**NTPase NTPase, isoform F in Drosophila melanogaster**

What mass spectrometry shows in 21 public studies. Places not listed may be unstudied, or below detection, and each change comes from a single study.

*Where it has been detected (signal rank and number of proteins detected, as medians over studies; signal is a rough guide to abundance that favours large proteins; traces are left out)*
male accessory gland [#260 of 1500 (1 study)]
S2R+ cells [#810 of 4200 (1 study)]
larva [#890 of 5100 (2 studies)]
midgut [#490 of 1400 (3 studies, 250 to 530)]
flight muscle [#700 of 2200 (1 study)]
prepupa [#1400 of 6900 (1 study)]
head [#1400 of 5300 (3 studies, 1300 to 1500)]
whole body [#1400 of 3100 (3 studies, 800 to 1400)]
testis [#2700 of 5700 (1 study)]

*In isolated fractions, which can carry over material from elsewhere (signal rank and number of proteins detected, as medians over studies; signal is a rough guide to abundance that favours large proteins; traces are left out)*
S2 cells, lipid droplets [#260 of 4100 (1 study)]
L2-4 cells, soluble nuclear extract [#440 of 3800 (1 study)]
L2-4 cells, chromatin [#460 of 3400 (1 study)]
L2-4 cells, final pellet [#500 of 3300 (1 study)]
L2-4 cells, membranes [#570 of 3900 (1 study)]

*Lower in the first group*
salm knockdown vs wild type, in indirect flight muscles of adult Drosophila melanogaster: 4.5-fold (n=2)

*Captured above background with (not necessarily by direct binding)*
Golgi Mgat2-TurboID vs cytosolic V5-TurboID labeling, in NeutrAvidin pull-downs of biotinylated proteins from fat body of Drosophila melanogaster larvae 6 h after wing imaginal disc ablation: 75-fold (n=3)
ER BirA*G3-ER vs cytosolic V5-TurboID labeling, in NeutrAvidin pull-downs of biotinylated proteins from fat body of Drosophila melanogaster larvae 6 h after wing imaginal disc ablation: 6.9-fold (n=3)
Golgi Mgat2-TurboID vs lacZ without TurboID, in NeutrAvidin pull-downs of biotinylated proteins from fat body of Drosophila melanogaster larvae 6 h after wing imaginal disc ablation: 98-fold (n=3)
Golgi Mgat2-TurboID vs cytosolic V5-TurboID labeling, in NeutrAvidin pull-downs of biotinylated proteins from fat body of Drosophila melanogaster larvae 0 h after wing imaginal disc ablation: 300-fold (n=3); this study has 4 more such comparisons
detour:GFP pull-down vs GFP alone, in anti-GFP pull-downs from Drosophila S2 cells vs anti-GFP pull-downs from Drosophila S2 cells expressing GFP: quantified only in detour:GFP (n=3)
V5-Sting pull-down vs EGFP control, in anti-V5 pull-downs from Drosophila melanogaster S2 cells: 5.5-fold (n=6)
V5-Sting with cGAS pull-down vs EGFP control, in anti-V5 pull-downs from Drosophila melanogaster S2 cells: 3.7-fold (n=6)
dSTING-MiniTurbo pull-down vs EGFP control, in streptavidin pull-downs of biotinylated proteins from Drosophila S2 cells: 4.3-fold (n=6)

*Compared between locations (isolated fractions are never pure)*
jump muscle vs flight muscle, in Drosophila melanogaster: 11-fold lower (n=2)